# CRTC1, CREB-regulated transcription coactivator 1 in Homo sapiens

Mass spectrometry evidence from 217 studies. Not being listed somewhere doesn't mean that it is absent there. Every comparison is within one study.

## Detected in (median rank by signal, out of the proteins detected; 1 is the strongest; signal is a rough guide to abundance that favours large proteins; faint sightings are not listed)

colon cancer cells	#1000 of 6100 (1 study)
motor cortex	#730 of 3000 (1 study)
dentate gyrus	#1400 of 4900 (1 study)
aortic smooth muscle cells	#1500 of 5300 (1 study)
LS180 cells	#2300 of 11000 (1 study)
middle temporal gyrus	#1300 of 3200 (1 study)
medulloblastoma tumor	#2100 of 8300 (1 study)
SK-N-BE(2) cells	#2200 of 7600 (1 study)
iPSC-derived astrocytes	#2100 of 6800 (2 studies, 1200 to 3000)
medulloblastoma	#2300 of 7700 (2 studies, 2100 to 2600)
Flp-In 293 cells	#2300 of 7700 (1 study)
sensorimotor cortex	#1600 of 3200 (1 study)
hippocampus	#2000 of 4800 (3 studies, 1600 to 2400)
temporal cortex	#2000 of 4800 (2 studies, 1700 to 2400)
CA1 region of hippocampus	#2200 of 5300 (1 study)
premotor cortex	#1900 of 3700 (1 study)
substantia nigra	#2200 of 5000 (2 studies, 1800 to 2600)
breast tumor	#2200 of 4900 (1 study)
SEM cells	#3000 of 8100 (1 study)
MAST109 cells	#3100 of 8700 (1 study)
cerebral cortex	#2500 of 5600 (3 studies, 1800 to 2800)
NCI-H660 cells	#3300 of 9500 (1 study)
BT-474 cells	#3100 of 8000 (2 studies, 3000 to 3100)
AsPC-1 cells	#2800 of 6700 (1 study)
entorhinal cortex	#2400 of 4800 (1 study)
LX-2 cells	#3000 of 7300 (2 studies, 2900 to 3000)
perirhinal cortex	#2400 of 4900 (1 study)
KCNR cells	#3300 of 8700 (1 study)
prostate cancer cells	#3500 of 9600 (1 study)
chronic lymphocytic leukemia cells	#2300 of 4000 (2 studies, 2300 to 2400)
brain	#2300 of 3800 (3 studies, 1700 to 3400)
cortical organoids	#2800 of 6100 (1 study)
A375 cells	#3000 of 6800 (5 studies, 1500 to 3900)
EA.hy926 cells	#3200 of 7900 (2 studies, 2000 to 4500)
cerebral organoids	#3000 of 6800 (3 studies, 1400 to 4900)
hippocampal graft (Homo sapiens with Mus musculus)	#3200 of 7600 (1 study)
Mast97 cells	#3500 of 8700 (1 study)
iPSC-derived neurons	#3200 of 7500 (4 studies, 2700 to 3300)
glioblastoma tumor	#2100 of 3100 (1 study)
dermal fibroblasts	#3000 of 6300 (2 studies, 2300 to 3600)
Merkel cell carcinoma xenograft tumor (Homo sapiens with Mus musculus)	#3900 of 11000 (1 study)
SK-MEL-28 cells	#4000 of 11000 (1 study)
A2780 cells	#3400 of 7600 (2 studies, 3200 to 3500)
cerebellum	#2400 of 3800 (1 study)
iPSC-derived neuronal cells	#3500 of 7600 (1 study)
induced neurons	#3500 of 7600 (3 studies, 3500 to 3800)
TT cells	#3600 of 8100 (1 study)
neurons	#3100 of 5800 (1 study)
brain organoids (Homo sapiens with Oropouche virus)	#3000 of 5200 (1 study)
aortic endothelial cells	#3900 of 8600 (1 study)
iPSC-derived macrophages	#2600 of 3700 (1 study)
QBI-293 cells	#3500 of 7000 (1 study)
glioblastoma	#3900 of 8300 (2 studies, 3200 to 4500)
double-positive cells	#3200 of 5800 (1 study)
endothelial colony forming cells	#3900 of 8300 (1 study)
K029A cells	#3400 of 6300 (1 study)
VCaP cells	#3400 of 6300 (2 studies, 2600 to 4300)
iPSC-derived dopaminergic neurons	#4100 of 8800 (1 study)
MV4-11 cells	#3700 of 7000 (4 studies, 2600 to 5600)
blood outgrowth endothelial cells	#4000 of 8300 (1 study)
lentoid bodies	#4100 of 8700 (1 study)
cardiac endothelial cells	#4100 of 8400 (1 study)
kidney endothelial cells	#4100 of 8500 (1 study)
HepG2 cells	#4000 of 8200 (6 studies, 3400 to 5900)
peripheral blood mononuclear cells	#3400 of 5700 (2 studies, 2500 to 4200)
Jurkat cells	#4100 of 8400 (3 studies, 3000 to 5200)
PC-3 cells	#3900 of 7600 (3 studies, 3700 to 5500)
pancreatic cancer cells	#3600 of 6300 (1 study)
liver endothelial cells	#4200 of 8400 (1 study)
iPSC-derived midbrain dopaminergic neurons	#3800 of 6800 (2 studies, 3200 to 4300)
pancreatic islets	#3300 of 5200 (2 studies, 2400 to 4300)
HEK293T cells	#3900 of 7200 (12 studies, middle half 3400 to 4200)
Hep3B2.1-7 cells	#3800 of 6600 (1 study)
iPSC-derived retinal pigment epithelium	#4000 of 7600 (1 study)
stem cell-derived islets	#3200 of 4700 (1 study)
K562 cells	#3800 of 6700 (2 studies, 2300 to 5400)
white matter	#3900 of 6900 (1 study)
colon organoids	#4000 of 6800 (1 study)
SUM159PT cells	#3600 of 5600 (1 study)
brain endothelial cells	#4500 of 8500 (1 study)
LGG275 astrocytoma cells	#3600 of 5300 (1 study)
lung endothelial cells	#4500 of 8500 (1 study)
A375R cells	#3700 of 5600 (1 study)
kidney tubules	#3500 of 5000 (1 study)
mesenchymal stem cells	#4300 of 7500 (1 study)
synovial fibroblasts	#3800 of 6000 (1 study)
articular chondrocytes	#4200 of 7200 (1 study)
HUVEC	#4700 of 8900 (2 studies, 3700 to 5700)
SNU-423 cells	#4000 of 6600 (1 study)
stem cell-derived cerebral organoids	#3700 of 5600 (1 study)
colorectal cancer organoids	#3900 of 6200 (1 study)
LNCaP cells	#4300 of 7400 (2 studies, 3800 to 4800)
U1 cells (Homo sapiens with Human immunodeficiency virus 1)	#4000 of 6400 (1 study)
BT-549 cells	#4300 of 7500 (1 study)
embryonic stem cells	#4600 of 8400 (2 studies, 3300 to 5900)
prefrontal cortex	#4700 of 8500 (1 study)
cancer cell lines	#4400 of 7300 (1 study)
iPSC-derived neural cells	#4700 of 8300 (1 study)
monocyte-derived macrophages	#3900 of 5800 (1 study)
U2OS cells	#4800 of 8700 (3 studies, 3800 to 5900)
exocrine pancreas	#4300 of 6700 (1 study)
HAP1 cells	#4900 of 8500 (2 studies, 3400 to 6300)
hESC-derived organoids	#4500 of 7200 (1 study)
induced pluripotent stem cells	#4800 of 8000 (4 studies, 2900 to 5200)
HEK293 Flp-In cells	#4900 of 8400 (1 study)
COR-L24 cells	#5000 of 8500 (1 study)
U937 cells	#4300 of 6400 (1 study)
HCT116 cells	#5300 of 9700 (2 studies, 4400 to 6200)
MIA PaCa-2 cells	#4200 of 6100 (1 study)
lung	#5400 of 9800 (2 studies, 5200 to 5500)
SH-SY5Y cells	#5100 of 8700 (5 studies, 3000 to 5300)
A549 cells	#5100 of 8600 (4 studies, 4900 to 5800)
HT-29 cells	#5200 of 9100 (3 studies, 5000 to 5300)
HEK293 cells	#4700 of 7100 (12 studies, middle half 3600 to 5400)
neural stem cells	#5100 of 8400 (2 studies, 4600 to 5600)
LM2 cells	#4800 of 7400 (1 study)
MDA-MB-468 cells	#5800 of 11000 (1 study)
MD55A3 cells	#4900 of 7700 (1 study)
THP-1 cells	#4500 of 6400 (1 study)
prostate cancer organoids	#4700 of 7100 (1 study)
neural progenitor cells	#4800 of 7300 (3 studies, 3700 to 4800)
PSN1 cells	#5400 of 8900 (1 study)
SW480 cells	#5100 of 8200 (2 studies, 5100 to 5200)
MCF10A cells	#4900 of 7400 (3 studies, 3800 to 5200)
SW620 cells	#5100 of 7900 (1 study)
melanoma	#4900 of 7300 (1 study)
iPSC-derived cardiomyocytes	#6000 of 11000 (1 study)
osteoblasts	#4900 of 7100 (1 study)
MCF-7 cells	#5200 of 8000 (5 studies, 2500 to 5700)
ovarian tumor	#5500 of 8900 (1 study)
BE(2)-C cells	#5000 of 7400 (1 study)
OPM-2 cells	#5300 of 8100 (1 study)
MDA-MB-231 cells	#5500 of 8500 (4 studies, 3700 to 6600)
MEG-01 cells	#5100 of 7400 (1 study)
mobilized peripheral blood CD34+ cells	#5500 of 8300 (1 study)
leukemic stem/progenitor cells	#5400 of 7800 (1 study)
MM.1S cells	#5600 of 8300 (1 study)
NALM-6 cells	#5500 of 8100 (1 study)
PANC-1 cells	#5700 of 8400 (1 study)
Flp-In T-REx 293 cells	#5700 of 8300 (1 study)
Huh7 cells	#6600 of 9800 (3 studies, 3800 to 6800)
1321N1 cells	#7300 of 11000 (1 study)

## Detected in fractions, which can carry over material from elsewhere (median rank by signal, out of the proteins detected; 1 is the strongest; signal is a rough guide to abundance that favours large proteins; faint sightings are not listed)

prefrontal cortex, extracellular vesicles	#170 of 820 (1 study)
caudate nucleus, extracellular vesicles	#170 of 840 (1 study)
hippocampus, extracellular vesicles	#210 of 870 (1 study)

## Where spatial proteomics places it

cytosol	U2OS cells, NCI-H727 cells, SGBS preadipocytes
actin cytoskeleton, cytosol	HEK293 cells
cytosol, including cytoskeleton	MCF7 cells

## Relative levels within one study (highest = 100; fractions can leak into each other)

haematopoietic and lymphoid cancer cell lines 100, prostate cancer cell lines 68, breast cancer cell lines 58, skin cancer cell lines 57, down to biliary tract cancer cell lines 20
HCC1187 cells 100, MCF7 cells 61, LCC2 cells 54, HCC1937 cells 53, down to HCC1954 cells 35
SUM185PE cells 100, HCC1937 cells 68, MDA-MB-468 cells 62, BT-549 cells 54, down to HCC2157 cells 42
A375 cells 100, G-361 cells 40, SH-4 cells 40, RPMI-7951 cells 38, down to SK-MEL-1 cells 22
ALL-PO cells 100, SEM cells 86, NALL-1 cells 84, COG-LL-394h cells 70, down to COG-LL-356h cells 30
HEK293T cells 100, SK-N-AS cells 83, Jurkat cells 64, CAL-33 cells 31
SNU-387 cells 100, PH5CH hepatocytes 79, Hep3B cells 72, Huh7 cells 65, down to PLC/PRF/5 cells 21
AsPC-1 cells 100, MIA PaCa-2 cells 30, SW1990 cells 17, PANC-1 cells 8, down to Panc 10.05 cells 2
SNU-387 cells 100, PH5CM-LTb1 cells 81, PH5CH cells 78, Hep3B cells 71, down to PLC/PRF/5 cells 20

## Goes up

cortical organoids (IDMA medium) vs undifferentiated iPSCs, in 10-week cortical organoids differentiated from human induced pluripotent stem cells vs human induced pluripotent stem cells (UCLiOO017-A-1 line): 3.1x (n=3)
14 days of differentiation (PBS) vs undifferentiated, in human neural stem cells differentiated in culture for 14 days vs human neural stem cells in culture: 1.5x (n=3)
embryoid body differentiation vs undifferentiated stem cells, in embryoid bodies differentiated from human HS980 embryonic stem cells vs human HS980 embryonic stem cells: 1.7x (n=3)
non-peripartum cardiomyopathy vs healthy donors, in left ventricular myocardium of adult women: 1.6x (n=4)
serum starvation (0.01% FBS, 1 day) vs complete medium, in proliferative early-passage human IMR90 lung fibroblasts: 1.6x (n=3)
Ngn2-induced neurons (18 days) vs hiPSCs, in human hiPSC-derived Ngn2-induced neurons vs human hiPSCs: 3.2x (n=2)
day 2 vs day 0 of neuronal differentiation, in H9 human embryonic stem cells differentiating into induced neurons by NGN2 induction: 1.9x (n=2)
day 4 vs day 0 of neuronal differentiation, in H9 human embryonic stem cells differentiating into induced neurons by NGN2 induction: 2.4x (n=2)
day 6 vs day 0 of neuronal differentiation, in H9 human embryonic stem cells differentiating into induced neurons by NGN2 induction: 3x (n=2)
day 8 vs day 0 of neuronal differentiation, in H9 human embryonic stem cells differentiating into induced neurons by NGN2 induction: 4.3x (n=2); this study has 2 more such comparisons
day 7 of neuronal induction vs undifferentiated iPSCs, in human iPSC-derived cells carrying doxycycline-inducible NGN2, cultured feeder-free: 3.9x (n=3)
day 14 of neuronal induction vs undifferentiated iPSCs, in human iPSC-derived cells carrying doxycycline-inducible NGN2, cultured feeder-free: 4.4x (n=3)
day 7 of neuronal differentiation vs undifferentiated iPSCs, in human KOLF2.1J iPSCs differentiated into neurons in culture: 1.9x (n=5)
day 10 of neuronal differentiation vs undifferentiated iPSCs, in human KOLF2.1J iPSCs differentiated into neurons in culture: 2.6x (n=5)
day 14 of neuronal differentiation vs undifferentiated iPSCs, in human KOLF2.1J iPSCs differentiated into neurons in culture: 2.5x (n=5)
day 21 of neuronal differentiation vs undifferentiated iPSCs, in human KOLF2.1J iPSCs differentiated into neurons in culture: 2.5x (n=5)
day 28 of neuronal differentiation vs undifferentiated iPSCs, in human KOLF2.1J iPSCs differentiated into neurons in culture: 3.1x (n=5)
chronic BRAF-inhibitor resistant vs parental, both DMSO-treated, in human K029A melanoma cells: 2.6x (n=3)
differentiation day 2 (48 h) vs proliferating myoblasts (day -1), in immortalized human KM155C25 skeletal muscle satellite cells: 1.3x (n=3)
differentiation day 3 (72 h) vs proliferating myoblasts (day -1), in immortalized human KM155C25 skeletal muscle satellite cells: 1.5x (n=3)
differentiation day 4 (96 h) vs proliferating myoblasts (day -1), in immortalized human KM155C25 skeletal muscle satellite cells: 1.6x (n=3)
day 15 of differentiation vs day 0, wild type, in human LUHMES cells differentiated towards neurons in culture: 5.1x (n=3)
DOT1L inhibitor plus EZH2 inhibitor vs DMSO, in human OCI-Ly8 diffuse large B cell lymphoma cells: 1.5x (n=4)
day 3 vs day 0 of neuronal induction, 2D culture, in human ReNcell neural stem cells differentiated into neurons: 1.6x (n=2)
day 8 vs day 0 of neuronal induction, 2D culture, in human ReNcell neural stem cells differentiated into neurons: 2.1x (n=2)
day 18 vs day 0 of neuronal induction, 2D culture, in human ReNcell neural stem cells differentiated into neurons: 2x (n=2)
differentiated vs undifferentiated, wild type, in human SH-SY5Y neuroblastoma cells: 4.8x (n=3)
8 days vs 0 min of differentiation, in human pluripotent stem cells differentiating into cerebral organoids: 1.4x (n=4)
2% DMSO vs N2B27 medium without DMSO, in human naive pluripotent stem cells differentiated in 2D culture toward trophectoderm: 1.8x

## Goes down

triple-negative breast tumor vs matched adjacent non-tumor tissue, in surgically resected breast tissue from patients with triple-negative breast cancer: 1.6x (n=9)
gefitinib-resistant HCC827/GR vs parental HCC827, in human HCC827 lung adenocarcinoma cells: 1.6x (n=3)
miR-34a vs negative control siRNA, in human HEK293T cells: 1.3x (n=5)
MG132 vs DMSO in complete medium, in human HEK293T cells: 1.8x (n=4)
MLN4924 vs DMSO in complete medium, in human HEK293T cells: 1.7x (n=4)
MG132 vs DMSO in cysteine-free medium, in human HEK293T cells: 2.2x (n=4)
FAM134A/B/C, TEX264 and CCPG1 quintuple knockout vs wild type, in day-12 induced neurons derived from human H9 embryonic stem cells: 1.3x (n=3)
iPSC 201B7 vs parental dermal fibroblasts, in human induced pluripotent stem cells 201B7 vs human dermal fibroblasts HDF1388 in culture: 1.7x (n=3)
day 1 vs day 0 of doxycycline-induced NGN3 differentiation, in human NGN3-inducible iPSC-derived neurons (NGN3m line) differentiated in culture: quantified only in Day 0 (n=3)
day 7 of differentiation vs day 0 iPSCs, in human Ff-I01 iPSCs differentiated into hepatocyte-like cells in 2D culture: 1.7x (n=3)
day 17 of differentiation vs day 0 iPSCs, in human Ff-I01 iPSCs differentiated into hepatocyte-like cells in 2D culture: 2.6x (n=2)
day 21 of differentiation vs day 0 iPSCs, in human Ff-I01 iPSCs differentiated into hepatocyte-like cells in 2D culture: 1.9x (n=3)
WEHI-092 (10 µM, 24 h) vs DMSO, in human MDA-MB-231 breast cancer cells: 1.6x (n=4)
CDS2 knockout vs control sgRNA, in human NCI-H2030 lung cancer cells: 1.8x (n=4)
PRLX-93936 (500 nM, 10 h) vs DMSO, in human PANC-1 pancreatic cancer cells: 1.5x (n=3)
10 µM TBBPA vs DMSO (8 days), in in vitro differentiated human SGBS adipocytes: 1.8x (n=4)
MVA infection (12 h) vs mock-infected (12 h), in PMA-differentiated human THP-1 macrophages: 1.3x (n=2)
MVA infection with cytosine arabinoside (12 h) vs mock-infected (12 h), in PMA-differentiated human THP-1 macrophages: 1.3x (n=2)

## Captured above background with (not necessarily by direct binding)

TurboID-HMGB2 pull-down vs nuclear-localized TurboID control, in streptavidin pull-downs of biotinylated proteins from human A375 melanoma cells expressing TurboID-HMGB2 vs streptavidin pull-downs of biotinylated proteins from human A375 melanoma cells expressing nuclear-localized TurboID: 2.3x (n=3)
TRMT112-BirA* pull-down vs BirA* alone, in BioID streptavidin pull-downs from human HEK293T cells: 3x (n=5)
TRMT112-BirA* pull-down vs eGFP-BirA*, in BioID streptavidin pull-downs from human HEK293T cells: 2.9x (n=5)

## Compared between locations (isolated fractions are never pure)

nucleus vs cytosol, resting cells, in Homo sapiens CD4+ T cells: 3.2x lower (n=3)
membrane/organelle fraction vs cytosol, resting cells, in Homo sapiens CD4+ T cells: 2.7x lower (n=3)
isolated cerebral vessels vs bulk cortical tissue, in cortical brain tissue of healthy adult humans: 8.3x lower (n=4)
HepG2 cells vs PH5CH hepatocytes, in Homo sapiens: 1.6x lower (n=3)
hSYN1::dTomato+ neurons vs SOX2::EGFP+ progenitors at day 40, in Homo sapiens: 1.4x higher (n=3)
hSYN1::dTomato+ neurons vs SOX2::EGFP+ progenitors at day 60, in Homo sapiens: 1.4x higher (n=3)

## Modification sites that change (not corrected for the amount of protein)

S113 phosphorylation (Q6UUV9): 8 days vs 0 min of differentiation, in human pluripotent stem cells differentiating into cerebral organoids: 1.6x higher (n=4)
S151 phosphorylation (Q6UUV9): cisplatin for 24 h vs untreated, V5 control cells, in human OVCAR5 ovarian cancer cells: 1.9x higher (n=4)
S151 phosphorylation (Q6UUV9): 2 µM rosiglitazone vs solvent control, in differentiated human SGBS adipocytes at day 12: 1.8x lower (n=4)
S151 phosphorylation (Q6UUV9): differentiated adipocytes (solvent) vs preadipocytes, in differentiated human SGBS adipocytes at day 12 vs human SGBS preadipocytes: 4x higher (n=4)
S153 phosphorylation (Q6UUV9): differentiated adipocytes (solvent) vs preadipocytes, in differentiated human SGBS adipocytes at day 12 vs human SGBS preadipocytes: quantified only in solvent (n=4)
S172 phosphorylation (Q6UUV9): 10% serum (10 min) vs untreated, in human cardiac myocytes (HCM) in culture: 7.9x lower (n=4)
S172 phosphorylation (Q6UUV9): differentiated adipocytes (solvent) vs preadipocytes, in differentiated human SGBS adipocytes at day 12 vs human SGBS preadipocytes: quantified only in solvent (n=4)
S172 phosphorylation (Q6UUV9): insulin (10 nM, 15 min) vs unstimulated, in human SH-SY5Y neuroblastoma cells, serum-starved for 4 h: 1.6x lower (n=5)
S424 phosphorylation (Q6UUV9): SCF (8 min) vs untreated, in human skin-derived mast cells cultured from skin: quantified only in SCF 8 min (n=3)
S424 phosphorylation (Q6UUV9): SCF (8 min) vs untreated, in human skin-derived mast cells cultured from foreskin tissue: quantified only in SCF 8 min (n=3)
S48 phosphorylation (Q6UUV9): 10% serum (10 min) vs untreated, in human BT-474 cells: 2.8x lower (n=4)
S591 phosphorylation (Q6UUV9): CT45 siRNA vs control siRNA, untreated, in human 59M ovarian cancer cells: 2.1x lower (n=4)
S64 phosphorylation (Q6UUV9): 10% serum (10 min) vs untreated, in human HaCaT cells: 3.4x lower (n=4)
S64 phosphorylation (Q6UUV9): 10% serum (10 min) vs untreated, in human ML-1 cells: 2.4x lower (n=4)
T149 phosphorylation (Q6UUV9): 2 µM rosiglitazone vs solvent control, in differentiated human SGBS adipocytes at day 12: 1.6x lower (n=4)
T149 phosphorylation (Q6UUV9): differentiated adipocytes (solvent) vs preadipocytes, in differentiated human SGBS adipocytes at day 12 vs human SGBS preadipocytes: 2.6x higher (n=4)
T149 phosphorylation (Q6UUV9): additional 10% serum (10 min) vs untreated, in human SU-DHL-4 cells: 34x lower (n=4)
Y61 phosphorylation (Q6UUV9): 10% serum (10 min) vs untreated, in human ML-1 cells: 15x higher (n=4)